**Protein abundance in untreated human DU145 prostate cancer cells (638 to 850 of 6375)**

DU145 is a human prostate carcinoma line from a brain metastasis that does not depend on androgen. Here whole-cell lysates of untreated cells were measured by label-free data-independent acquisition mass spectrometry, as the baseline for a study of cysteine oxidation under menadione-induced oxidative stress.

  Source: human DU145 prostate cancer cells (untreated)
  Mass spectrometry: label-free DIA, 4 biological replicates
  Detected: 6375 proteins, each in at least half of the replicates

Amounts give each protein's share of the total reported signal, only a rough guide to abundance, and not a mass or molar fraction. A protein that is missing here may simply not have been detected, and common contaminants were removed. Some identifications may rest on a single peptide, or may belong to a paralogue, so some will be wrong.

  ATP5PD, ATP synthase peripheral stalk subunit d, mitochondrial	0.023%
  MBNL1, Muscleblind-like protein 1	0.023%
  COPB2, Coatomer subunit beta'	0.023%
  TMED10, Transmembrane emp24 domain-containing protein 10	0.023%
  ESYT1, Extended synaptotagmin-1	0.023%
  ERP29, Endoplasmic reticulum resident protein 29	0.022%
  GSS, Glutathione synthetase	0.022%
  UBE2T, Ubiquitin-conjugating enzyme E2 T	0.022%
  HACD3, Very-long-chain (3R)-3-hydroxyacyl-CoA dehydratase 3	0.022%
  AK2, Adenylate kinase 2, mitochondrial	0.022%
  RIC8A, Chaperone Ric-8A	0.022%
  EIF2S2, Eukaryotic translation initiation factor 2 subunit 2	0.022%
  TPP2, Tripeptidyl-peptidase 2	0.022%
  S100A16, Protein S100-A16	0.022%
  GRPEL1, GrpE protein homolog 1, mitochondrial	0.022%
  CTPS1, CTP synthase 1	0.022%
  CAND1, Cullin-associated NEDD8-dissociated protein 1	0.022%
  DLD, Dihydrolipoyl dehydrogenase, mitochondrial	0.022%
  HPRT1, Hypoxanthine-guanine phosphoribosyltransferase	0.022%
  CPD, Carboxypeptidase D	0.022%
  VRK1, Serine/threonine-protein kinase VRK1	0.022%
  QARS1, Glutamine--tRNA ligase	0.022%
  MCM6, DNA replication licensing factor MCM6	0.022%
  ELOC, Elongin-C	0.022%
  RPN1, Dolichyl-diphosphooligosaccharide--protein glycosyltransferase subunit 1	0.022%
  CSDE1, Cold shock domain-containing protein E1	0.022%
  HMGCS1, Hydroxymethylglutaryl-CoA synthase, cytoplasmic	0.022%
  SARS1, Serine--tRNA ligase, cytoplasmic	0.022%
  UGP2, UTP--glucose-1-phosphate uridylyltransferase	0.022%
  SURF4, Surfeit locus protein 4	0.021%
  EBP, 3-beta-hydroxysteroid-Delta(8),Delta(7)-isomerase	0.021%
  MCM7, DNA replication licensing factor MCM7	0.021%
  GNS, N-acetylglucosamine-6-sulfatase	0.021%
  EIF3H, Eukaryotic translation initiation factor 3 subunit H	0.021%
  RAB14, Ras-related protein Rab-14	0.021%
  ALDH7A1, Alpha-aminoadipic semialdehyde dehydrogenase	0.021%
  BAG2, BAG family molecular chaperone regulator 2	0.021%
  BTF3, Transcription factor BTF3	0.021%
  MVP, Major vault protein	0.021%
  PPME1, Protein phosphatase methylesterase 1	0.021%
  COPS6, COP9 signalosome complex subunit 6	0.021%
  SERPINB6, Serpin B6	0.021%
  DRAP1, Dr1-associated corepressor	0.021%
  LAP3, Cytosol aminopeptidase	0.021%
  ENSA, Alpha-endosulfine	0.021%
  HAS1, Hyaluronan synthase 1	0.021%
  STOML2, Stomatin-like protein 2, mitochondrial	0.021%
  RAB5C, Ras-related protein Rab-5C	0.021%
  PTMS, Parathymosin	0.021%
  PDLIM5, PDZ and LIM domain protein 5	0.021%
  SEL1L, Protein sel-1 homolog 1	0.021%
  NAPRT, Nicotinate phosphoribosyltransferase	0.021%
  DARS1, Aspartate--tRNA ligase, cytoplasmic	0.021%
  TWF1, Twinfilin-1	0.02%
  ADAR, Double-stranded RNA-specific adenosine deaminase	0.02%
  CPSF6, Cleavage and polyadenylation specificity factor subunit 6	0.02%
  HM13, Signal peptide peptidase	0.02%
  ACTR1A, Alpha-centractin	0.02%
  TJP2, Tight junction protein 2	0.02%
  PFDN2, Prefoldin subunit 2	0.02%
  GTF3C4, General transcription factor 3C polypeptide 4	0.02%
  SSBP1, Single-stranded DNA-binding protein, mitochondrial	0.02%
  ERI1, 3'-5' exoribonuclease 1	0.02%
  ETFB, Electron transfer flavoprotein subunit beta	0.02%
  ATP1B1, Sodium/potassium-transporting ATPase subunit beta-1	0.02%
  MYADM, Myeloid-associated differentiation marker	0.02%
  PSMD11, 26S proteasome non-ATPase regulatory subunit 11	0.02%
  ATP6V1A, V-type proton ATPase catalytic subunit A	0.02%
  SLC35B2, Adenosine 3'-phospho 5'-phosphosulfate transporter 1	0.02%
  EFTUD2, 116 kDa U5 small nuclear ribonucleoprotein component	0.02%
  NUDT5, ADP-sugar pyrophosphatase	0.02%
  PDPR, Pyruvate dehydrogenase phosphatase regulatory subunit, mitochondrial	0.02%
  HDLBP, Vigilin	0.02%
  PPP2CA, Serine/threonine-protein phosphatase 2A catalytic subunit alpha isoform	0.02%
  PSMF1, Proteasome inhibitor PI31 subunit	0.02%
  CPNE3, Copine-3	0.02%
  SCFD1, Sec1 family domain-containing protein 1	0.02%
  SYNCRIP, Heterogeneous nuclear ribonucleoprotein Q	0.02%
  UFC1, Ubiquitin-fold modifier-conjugating enzyme 1	0.02%
  DUSP23, Dual specificity protein phosphatase 23	0.02%
  CLIC4, Chloride intracellular channel protein 4	0.02%
  PSPH, Phosphoserine phosphatase	0.02%
  CELF1, CUGBP Elav-like family member 1	0.019%
  CPT2, Carnitine O-palmitoyltransferase 2, mitochondrial	0.019%
  LPP, Lipoma-preferred partner	0.019%
  SRXN1, Sulfiredoxin-1	0.019%
  TPD52, Tumor protein D52	0.019%
  PDCD5, Programmed cell death protein 5	0.019%
  NUP93, Nuclear pore complex protein Nup93	0.019%
  SQOR, Sulfide:quinone oxidoreductase, mitochondrial	0.019%
  CBX3, Chromobox protein homolog 3	0.019%
  GOT1, Aspartate aminotransferase, cytoplasmic	0.019%
  CDK1, Cyclin-dependent kinase 1	0.019%
  MAPK1, Mitogen-activated protein kinase 1	0.019%
  PFAS, Phosphoribosylformylglycinamidine synthase	0.019%
  SRP68, Signal recognition particle subunit SRP68	0.019%
  AP3D1, AP-3 complex subunit delta-1	0.019%
  SAR1A, Small COPII coat GTPase SAR1A	0.019%
  DSG2, Desmoglein-2	0.019%
  MGAT2, Alpha-1,6-mannosyl-glycoprotein 2-beta-N-acetylglucosaminyltransferase	0.019%
  PSMD13, 26S proteasome non-ATPase regulatory subunit 13	0.019%
  HADHA, Trifunctional enzyme subunit alpha, mitochondrial	0.019%
  DDB1, DNA damage-binding protein 1	0.019%
  RCN1, Reticulocalbin-1	0.019%
  RNPEP, Aminopeptidase B	0.019%
  DHX15, ATP-dependent RNA helicase DHX15	0.019%
  HMOX2, Heme oxygenase 2	0.019%
  IARS2, Isoleucine--tRNA ligase, mitochondrial	0.019%
  ARHGEF2, Rho guanine nucleotide exchange factor 2	0.019%
  RPL35A, Large ribosomal subunit protein eL33	0.019%
  PRMT5, Protein arginine N-methyltransferase 5	0.019%
  CTNNA1, Catenin alpha-1	0.019%
  AGPS, Alkyldihydroxyacetonephosphate synthase, peroxisomal	0.019%
  SF3B1, Splicing factor 3B subunit 1	0.019%
  CRK, Adapter molecule crk	0.019%
  CAD, Multifunctional protein CAD	0.019%
  FARSB, Phenylalanine--tRNA ligase beta subunit	0.019%
  ARCN1, Coatomer subunit delta	0.018%
  ADK, Adenosine kinase	0.018%
  PFDN1, Prefoldin subunit 1	0.018%
  MAP1B, Microtubule-associated protein 1B	0.018%
  SRP14, Signal recognition particle 14 kDa protein	0.018%
  SLC2A1, Solute carrier family 2, facilitated glucose transporter member 1	0.018%
  TMED5, Transmembrane emp24 domain-containing protein 5	0.018%
  MESD, LRP chaperone MESD	0.018%
  UBE2M, NEDD8-conjugating enzyme Ubc12	0.018%
  SFXN1, Sideroflexin-1	0.018%
  APEH, Acylamino-acid-releasing enzyme	0.018%
  SNRPA1, U2 small nuclear ribonucleoprotein A'	0.018%
  TNC, Tenascin	0.018%
  DDX27, Probable ATP-dependent RNA helicase DDX27	0.018%
  GCN1, Stalled ribosome sensor GCN1	0.018%
  SRGAP1, SLIT-ROBO Rho GTPase-activating protein 1	0.018%
  GSR, Glutathione reductase, mitochondrial	0.018%
  MEF2D, Myocyte-specific enhancer factor 2D	0.018%
  RAD23A, UV excision repair protein RAD23 homolog A	0.018%
  GSTM1, Glutathione S-transferase Mu 1	0.018%
  MKI67, Proliferation marker protein Ki-67	0.018%
  ST13, Hsc70-interacting protein	0.018%
  ARL6IP5, PRA1 family protein 3	0.018%
  NOP16, Nucleolar protein 16	0.018%
  PEPD, Xaa-Pro dipeptidase	0.018%
  COPA, Coatomer subunit alpha	0.018%
  MGMT, Methylated-DNA--protein-cysteine methyltransferase	0.018%
  CD2AP, CD2-associated protein	0.018%
  UBL5, Ubiquitin-like protein 5	0.018%
  CSNK2B, Casein kinase II subunit beta	0.018%
  MCTS1, Malignant T-cell-amplified sequence 1	0.018%
  DHCR7, 7-dehydrocholesterol reductase	0.018%
  HK1, Hexokinase-1	0.018%
  DPYSL3, Dihydropyrimidinase-related protein 3	0.018%
  FKBP4, Peptidyl-prolyl cis-trans isomerase FKBP4	0.018%
  COPZ1, Coatomer subunit zeta-1	0.018%
  CARMIL1, F-actin-uncapping protein LRRC16A	0.018%
  SH3GL1, Endophilin-A2	0.018%
  JPT2, Jupiter microtubule associated homolog 2	0.018%
  SDHA, Succinate dehydrogenase [ubiquinone] flavoprotein subunit, mitochondrial	0.017%
  TRA2B, Transformer-2 protein homolog beta	0.017%
  PCYT1A, Choline-phosphate cytidylyltransferase A	0.017%
  RCC1, Regulator of chromosome condensation	0.017%
  TSPO, Translocator protein	0.017%
  MPDU1, Mannose-P-dolichol utilization defect 1 protein	0.017%
  SUCLA2, Succinate--CoA ligase [ADP-forming] subunit beta, mitochondrial	0.017%
  PABPC4, Polyadenylate-binding protein 4	0.017%
  RBM3, RNA-binding protein 3	0.017%
  NUMA1, Nuclear mitotic apparatus protein 1	0.017%
  CNDP2, Cytosolic non-specific dipeptidase	0.017%
  MTPN, Myotrophin	0.017%
  NPC1, NPC intracellular cholesterol transporter 1	0.017%
  ECH1, Delta(3,5)-Delta(2,4)-dienoyl-CoA isomerase, mitochondrial	0.017%
  NNT, NAD(P) transhydrogenase, mitochondrial	0.017%
  PGM1, Phosphoglucomutase-1	0.017%
  NMT1, Glycylpeptide N-tetradecanoyltransferase 1	0.017%
  TOMM40, Mitochondrial import receptor subunit TOM40 homolog	0.017%
  SQSTM1, Sequestosome-1	0.017%
  BASP1, Brain acid soluble protein 1	0.017%
  TPR, Nucleoprotein TPR	0.017%
  POR, NADPH--cytochrome P450 reductase	0.017%
  GSTP1, Glutathione S-transferase P	0.017%
  CIRBP, Cold-inducible RNA-binding protein	0.017%
  HARS1, Histidine--tRNA ligase, cytoplasmic	0.017%
  ACOT13, Acyl-coenzyme A thioesterase 13	0.017%
  TOP2A, DNA topoisomerase 2-alpha	0.017%
  CAPRIN1, Caprin-1	0.017%
  MGAT1, Alpha-1,3-mannosyl-glycoprotein 2-beta-N-acetylglucosaminyltransferase	0.017%
  PNPT1, Polyribonucleotide nucleotidyltransferase 1, mitochondrial	0.017%
  MISP, Mitotic interactor and substrate of PLK1	0.017%
  GFM1, Elongation factor G, mitochondrial	0.017%
  MARS1, Methionine--tRNA ligase, cytoplasmic	0.017%
  LMO7, LIM domain only protein 7	0.017%
  SNRPA, U1 small nuclear ribonucleoprotein A	0.017%
  UGGT1, UDP-glucose:glycoprotein glucosyltransferase 1	0.017%
  EIF1B/EIF1, Eukaryotic translation initiation factor 1b	0.017%
  OLA1, Obg-like ATPase 1	0.017%
  WARS1, Tryptophan--tRNA ligase, cytoplasmic	0.017%
  RBM14, RNA-binding protein 14	0.017%
  JUP, Junction plakoglobin	0.017%
  XPO1, Exportin-1	0.017%
  SEPTIN10, Septin-10	0.017%
  PSPC1, Paraspeckle component 1	0.016%
  BCAR1, Breast cancer anti-estrogen resistance protein 1	0.016%
  ARF5, ADP-ribosylation factor 5	0.016%
  CAPN1, Calpain-1 catalytic subunit	0.016%
  SEC11A, Signal peptidase complex catalytic subunit SEC11A	0.016%
  BCAP31, B-cell receptor-associated protein 31	0.016%
  LYPLA1, Acyl-protein thioesterase 1	0.016%
  WDHD1, WD repeat and HMG-box DNA-binding protein 1	0.016%
  CCAR2, Cell cycle and apoptosis regulator protein 2	0.016%
  SEC23IP, SEC23-interacting protein	0.016%
  TBCA, Tubulin-specific chaperone A	0.016%
  IPO4, Importin-4	0.016%
  LIMA1, LIM domain and actin-binding protein 1	0.016%
  SNRPB, Small nuclear ribonucleoprotein-associated proteins B and B'	0.016%